# TG 58:6

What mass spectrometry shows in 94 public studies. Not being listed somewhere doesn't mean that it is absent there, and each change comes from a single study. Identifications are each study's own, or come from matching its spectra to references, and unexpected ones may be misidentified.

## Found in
  blood plasma (Homo sapiens)  14 studies
  liver (Mus musculus)  9 studies
  blood serum (Homo sapiens)  7 studies
  blood plasma (Mus musculus)  5 studies
  blood plasma (Rattus norvegicus)  4 studies
  subcutaneous adipose tissue (Homo sapiens)  3 studies
  feces (Homo sapiens)  3 studies
  retina (Mus musculus)  3 studies
  sciatic nerve (Mus musculus)  3 studies
  breast cancer cell lines (Homo sapiens)  2 studies
  kidney cancer cell lines (Homo sapiens)  2 studies
  liver cancer cell lines (Homo sapiens)  2 studies
  prostate cancer cell lines (Homo sapiens)  2 studies
  stomach cancer cell lines (Homo sapiens)  2 studies
  thyroid cancer cells (Homo sapiens)  2 studies
  urinary tract cancer cells (Homo sapiens)  2 studies
  visceral adipose tissue (Homo sapiens)  2 studies
  Huh-7 Lok cells (Homo sapiens)  2 studies
  liver (Homo sapiens)  2 studies
  peritoneal macrophages (Mus musculus)  2 studies
  bone marrow-derived macrophages (Mus musculus)  2 studies
  kidney (Mus musculus)  2 studies
  skeletal muscle (Mus musculus)  2 studies
  cerebral cortex (Mus musculus)  2 studies
  lung airways (Mus musculus)  2 studies
  blood serum (Mus musculus)  2 studies
  heart (Mus musculus)  2 studies
  seed (Arabidopsis thaliana)  1 study
  follicular fluid (Bos taurus)  1 study
  duodenum (Canis lupus familiaris)  1 study
  ileum (Canis lupus familiaris)  1 study
  autonomic ganglia cancer cell lines (Homo sapiens)  1 study
  biliary tract cancer cell lines (Homo sapiens)  1 study
  bone cancer cell lines (Homo sapiens)  1 study
  central nervous system cancer cell lines (Homo sapiens)  1 study
  endometrium cancer cell lines (Homo sapiens)  1 study
  haematopoietic and lymphoid cancer cell lines (Homo sapiens)  1 study
  large intestine cancer cell lines (Homo sapiens)  1 study
  lung cancer cell lines (Homo sapiens)  1 study
  esophagus cancer cell lines (Homo sapiens)  1 study
  ovary cancer cell lines (Homo sapiens)  1 study
  pancreas cancer cell lines (Homo sapiens)  1 study
  pleura cancer cell lines (Homo sapiens)  1 study
  salivary gland cancer cell lines (Homo sapiens)  1 study
  skin cancer cell lines (Homo sapiens)  1 study
  soft tissue cancer cell lines (Homo sapiens)  1 study
  upper aerodigestive tract cancer cell lines (Homo sapiens)  1 study
  MDA-MB-468 cells (Homo sapiens)  1 study
  adipocytes (Homo sapiens)  1 study
  Huh7 cells (Homo sapiens)  1 study
  GSC 8-11 cells (Homo sapiens)  1 study
  pancreatic cyst fluid (Homo sapiens)  1 study
  skeletal muscle (Homo sapiens)  1 study
  muscle (Homo sapiens)  1 study
  AML cell lines (Homo sapiens)  1 study
  B-cell ALL cell lines (Homo sapiens)  1 study
  B-cell lymphoma cell lines (Homo sapiens)  1 study
  CML cell lines (Homo sapiens)  1 study
  Ewing sarcoma cell lines (Homo sapiens)  1 study
  T-cell ALL cell lines (Homo sapiens)  1 study
  T-cell lymphoma cell lines (Homo sapiens)  1 study
  bile duct cancer cell lines (Homo sapiens)  1 study
  chondrosarcoma cell lines (Homo sapiens)  1 study
  colorectal cancer cell lines (Homo sapiens)  1 study
  endometrial cancer cell lines (Homo sapiens)  1 study
  esophageal cancer cell lines (Homo sapiens)  1 study
  giant cell tumor cells (Homo sapiens)  1 study
  glioma cells (Homo sapiens)  1 study
  other leukemia cell lines (Homo sapiens)  1 study
  NSCLC cell lines (Homo sapiens)  1 study
  small cell lung cancer cells (Homo sapiens)  1 study
  Burkitt lymphoma cell lines (Homo sapiens)  1 study
  diffuse large B-cell lymphoma cell lines (Homo sapiens)  1 study
  Hodgkin lymphoma cell lines (Homo sapiens)  1 study
  medulloblastoma cell lines (Homo sapiens)  1 study
  melanoma cell lines (Homo sapiens)  1 study
  mesothelioma cell lines (Homo sapiens)  1 study
  multiple myeloma cells (Homo sapiens)  1 study
  neuroblastoma cell lines (Homo sapiens)  1 study
  osteosarcoma cell lines (Homo sapiens)  1 study
  ovarian cancer cell lines (Homo sapiens)  1 study
  pancreatic cancer cell lines (Homo sapiens)  1 study
  soft tissue sarcoma cells (Homo sapiens)  1 study
  upper aerodigestive cancer cells (Homo sapiens)  1 study
  K562 cells (Homo sapiens)  1 study
  tongue (Homo sapiens)  1 study
  BT-549 cells (Homo sapiens)  1 study
  CD4+ T cells (Homo sapiens)  1 study
  breast milk (Homo sapiens)  1 study
  prostate (Homo sapiens)  1 study
  hepatocytes (Homo sapiens)  1 study
  HCT116 cells (Homo sapiens)  1 study
  brain organoids (Homo sapiens)  1 study
  thyroid (Homo sapiens)  1 study
  hippocampus (Homo sapiens)  1 study
  aortic valve (Homo sapiens)  1 study
  frontal cortex (Homo sapiens)  1 study
  Hep3B cells (Homo sapiens)  1 study
  A549 cells (Homo sapiens)  1 study
  juvenile whole animal (Metacarcinus magister)  1 study
  proximal small intestine (Mus musculus)  1 study
  distal small intestine (Mus musculus)  1 study
  dorsal root ganglion (Mus musculus)  1 study
  macrophages (Mus musculus)  1 study
  epididymal adipose tissue (Mus musculus)  1 study
  blood serum (Mus musculus with Toxoplasma gondii)  1 study
  inguinal adipose tissue (Mus musculus)  1 study
  perigonadal adipose tissue (Mus musculus)  1 study
  MC38 tumor (Mus musculus)  1 study
  visceral adipose tissue (Mus musculus)  1 study
  leaf (Ocimum basilicum)  1 study
  supraspinatus muscle (Rattus norvegicus)  1 study
  distal colon (Rattus norvegicus)  1 study
  colon (Rattus norvegicus)  1 study
  intestinal neoplasm (Rattus norvegicus)  1 study
  blood serum (Rattus norvegicus)  1 study
  gastrocnemius muscle (Rattus norvegicus)  1 study
  heart (Rattus norvegicus)  1 study
  kidney (Rattus norvegicus)  1 study
  lung (Rattus norvegicus)  1 study
  liver (Rattus norvegicus)  1 study
  fruit (Solanum lycopersicum)  1 study
  feces (microbial community with Homo sapiens)  1 study

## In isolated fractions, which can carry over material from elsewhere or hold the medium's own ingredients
  culture medium (Homo sapiens)  1 study
  frontal cortex, extracellular vesicles (Homo sapiens)  1 study
  blood plasma, lipoprotein fractions (Mus musculus)  1 study

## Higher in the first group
  human A549 lung adenocarcinoma cells | 20% FBS vs 10% FBS | 2.5× (n=6)
  blood plasma of male C57BL/6 mice | diet reversal to 10% fat vs continued high-fat diet, at 24 weeks | 2× (n=8)
  blood plasma of male C57BL/6 mice | diet reversal to 10% fat vs continued high-fat diet, both with streptozotocin, at 24 weeks | 2.7× (n=9)
  plasma of 129S1/SvImJ mice from Jackson Laboratory | high-fat diet with placebo vs chow diet | 1.6× (n=4)
  blood plasma of healthy adults in a meal-challenge crossover study | GLA-rich borage oil meal vs control fat meal, both at 2 h | 2.6× (n=20)
  blood plasma of healthy adults in a meal-challenge crossover study | 2 h after GLA-rich meal vs fasting baseline | 3× (n=22)
  blood plasma of healthy adult volunteers | 2 h vs 0 h after a gamma-linolenic acid (borage oil) meal | 3.6× (n=22)
  blood plasma of healthy adult volunteers | 4 h vs 0 h after a gamma-linolenic acid (borage oil) meal | 3× (n=22)
  blood plasma of healthy adults | 2 h after GLA-rich borage oil meal vs before the meal | 2.9× (n=22)
  blood plasma of healthy adults | 4 h after GLA-rich borage oil meal vs before the meal | 2.6× (n=22)
  blood plasma of healthy adults | 2 h vs 0 h after gamma-linolenic acid fat meal | 2.7× (n=22)
  blood plasma of healthy adults | 4 h vs 0 h after gamma-linolenic acid fat meal | 2.4× (n=22)
  blood plasma of healthy adults | 2 h vs 0 h after a gamma-linolenic acid-rich fat meal | 3.4× (n=22)
  blood plasma of healthy adults | gamma-linolenic acid-rich fat vs control fat meal, 2 h after the meal | 3.6× (n=20)
  blood plasma of healthy adult volunteers | GLA fat meal (4 h) vs control fat meal (4 h) | 2.5× (n=20)
  blood plasma of healthy adult volunteers | 4 h after GLA fat meal vs baseline | 2.7× (n=22)
  blood plasma of healthy adult humans | 2 h vs 0 h after gamma-linolenic acid fat meal | 2.8× (n=22)
  blood plasma of healthy adult humans | 4 h vs 0 h after gamma-linolenic acid fat meal | 2.7× (n=22)
  blood plasma of healthy adult humans | gamma-linolenic acid fat meal vs control fat meal, at 2 h | 2.8× (n=20)
  blood plasma of healthy adults | 2 h after GLA-rich borage oil meal vs before the meal | 3× (n=22)
  blood plasma of healthy adults | 4 h after GLA-rich borage oil meal vs before the meal | 2.8× (n=22)
  blood plasma of healthy adults | gamma-linolenic acid (borage oil) meal vs control fat meal, both at 2 h | 2.6× (n=20)
  blood plasma of healthy adults | 4 h after gamma-linolenic acid (borage oil) meal vs before the meal | 2.6× (n=22)
  plasma of male Sprague-Dawley rats | isoproterenol-induced myocardial ischemia vs control | 2.7× (n=6)
  blood plasma of rats fed a high-fat diet vs blood plasma of rats fed a low-fat control diet | high-fat diet vs low-fat control diet, before meal | 1.8× (n=10)
  blood plasma of rats fed a high-fat diet vs blood plasma of rats fed a low-fat control diet | high-fat diet vs low-fat control diet, after meal | 1.6× (n=10)
  serum of adult mice | TgLC vs TgL mice after tamoxifen, both fasted | 1.8× (n=4)
  human iPSC-derived brain organoids | PTEN and TP53 knockout vs wild type, both 1 month old | 2.3× (n=5)
  human iPSC-derived brain organoids | PTEN, TP53, CDKN2A and CDKN2B knockout vs wild type, both 1 month old | 3.4× (n=5)
  human iPSC-derived brain organoids | PTEN and TP53 knockout vs wild type, both 4 months old | 3.6× (n=5)
  human iPSC-derived brain organoids | PTEN, TP53, CDKN2A and CDKN2B knockout vs wild type, both 4 months old | 2.8× (n=5)
  dorsal root ganglia of male C57BL/6 mice | high-fat diet vs control diet, at 16 weeks | 2.6× (n=10)
  dorsal root ganglia of male C57BL/6 mice | high-fat diet vs control diet, at 24 weeks | 3.3× (n=10)
  stool of healthy adult volunteers | vegan diet vs omnivore diet | 7.7× (n=8)
  human HCT 116 colon carcinoma cells | outer layer of 3D spheroid vs 2D monolayer | 16× (n=4)
  human K562 cells | 1000 nM methotrexate (24 h) vs vehicle | 3.7× (n=10)
  liver of adult male C57BL/6 mice | maternal high-fat diet vs maternal control diet, offspring on control diet | 8.7× (n=5)
  liver of TgL and TgLC transgenic mice injected with tamoxifen | TgLC (tamoxifen-induced LIF) vs TgL control, both fasted | 1.5× (n=8)
  sciatic nerve of mice | db/db diabetic vs db/m control | 1.6× (n=10)
  left supraspinatus muscle of rats | 10 days after rotator cuff tear vs before tear | 2.1× (n=5)
  left supraspinatus muscle of rats | 60 days after rotator cuff tear vs before tear | 2.9× (n=5)
  visceral adipose tissue of C57BL/6 mice bearing MC38 tumors | high fat diet vs control diet | 1.9× (n=5)

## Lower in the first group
  blood plasma of rats | resistant starch diet vs control starch diet | 1.7× (n=7)
  blood plasma of male C57BL/6 mice | high-fat diet vs control diet, at 16 weeks | 2.3× (n=10)
  blood plasma of male C57BL/6 mice | high-fat diet vs control diet, at 24 weeks | 2× (n=8)
  blood plasma of Ldlr-/- mice fed a high-fat diet enriched in trans unsaturated fatty acids | myriocin vs no myriocin, both on trans-unsaturated high-fat diet | 1.9× (n=10)
  blood plasma of Ldlr-/- mice fed a high-fat diet enriched in trans unsaturated fatty acids vs blood plasma of Ldlr-/- mice fed a high-fat diet enriched in cis unsaturated fatty acids | trans vs cis unsaturated high-fat diet | 1.5× (n=10)
  serum of adult male and female Sprague-Dawley rats | repeated closed-head impacts vs sham, 4 h after | 1.8× (n=11)
  breast milk of lactating women | 3 months after delivery vs at delivery | 2.1× (n=44)
  dorsal root ganglia of male C57BL/6 mice | diet reversal to 10% fat vs continued high-fat diet, at 24 weeks | 2.1× (n=10)
  dorsal root ganglia of male C57BL/6 mice | diet reversal to 10% fat vs continued high-fat diet, both with streptozotocin, at 24 weeks | 3× (n=10)
  heart of adult male F344 rats | 8 weeks of endurance training vs sedentary control | 1.5× (n=5)
  liver of adult male C57BL/6 mice | macrophage Hif1a knockout vs wild type, maternal high-fat diet and control diet for offspring | 14× (n=5)
  liver of Ldlr-/- mice | trans-fatty-acid vs cis-fatty-acid high-fat diet | 2.6× (n=10)
  microdissected lung airways of adult male BALB/c mice | house dust mite sensitization vs saline, filtered air | 1.5× (n=8)